**Insulin receptor (Insr), Rattus norvegicus**

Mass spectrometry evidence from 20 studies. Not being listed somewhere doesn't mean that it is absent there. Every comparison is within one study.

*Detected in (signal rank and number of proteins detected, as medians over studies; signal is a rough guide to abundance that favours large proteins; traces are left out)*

lateral septum: no. 2200 of 3800 (1 study)
heart: no. 3000 of 6400 (3 studies, 2200 to 3900)
spinal cord: no. 3000 of 6200 (3 studies, 1900 to 4500)
neurointermediate lobe of pituitary: no. 3700 of 7400 (2 studies, 2900 to 4400)
submandibular gland: no. 2900 of 4700 (1 study)
medial prefrontal cortex: no. 3100 of 4500 (1 study)
hippocampus: no. 4300 of 8500 (2 studies, 4000 to 4700)
left ventricle: no. 3600 of 5400 (1 study)
right ventricle: no. 3600 of 5300 (1 study)
kidney: no. 4400 of 7600 (2 studies, 3900 to 4800)
glomerulus: no. 4000 of 6200 (1 study)
right atrium: no. 4000 of 5700 (1 study)
heart primordium: no. 4700 of 7200 (1 study)
primitive heart tube: no. 4600 of 7100 (1 study)
bone marrow mesenchymal stromal cells: no. 4900 of 7300 (1 study)

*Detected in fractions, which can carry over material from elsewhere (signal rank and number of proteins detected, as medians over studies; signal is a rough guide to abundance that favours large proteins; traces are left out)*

L6 myoblasts, membranes: no. 650 of 6200 (1 study)

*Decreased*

7-day myotubes vs undifferentiated myoblasts [membrane-enriched fraction of rat L6 myoblast cell line differentiated into myotubes]: 1.3x (n=3)

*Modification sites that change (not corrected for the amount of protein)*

S1348 phosphorylation (P15127): hyperosmotic stress vs untreated [differentiated rat L6 myotubes]: 15x lower (n=3)